Title: C-1-tetrahydrofolate synthase, cytoplasmic (MTHFD1) in Macaca fascicularis [A0A2K5W3X6]

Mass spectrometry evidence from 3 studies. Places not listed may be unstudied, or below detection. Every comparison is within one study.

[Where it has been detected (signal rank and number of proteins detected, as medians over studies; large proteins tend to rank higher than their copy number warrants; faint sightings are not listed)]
- spinal cord | #900 of 5200 (1 study)
- cerebral cortex | #1100 of 5300 (1 study)
- liver | #1200 of 4300 (1 study)

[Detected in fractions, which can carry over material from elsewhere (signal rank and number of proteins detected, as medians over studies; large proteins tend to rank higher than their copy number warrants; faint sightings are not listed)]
- cerebral cortex, synaptosomes | #950 of 7900 (1 study)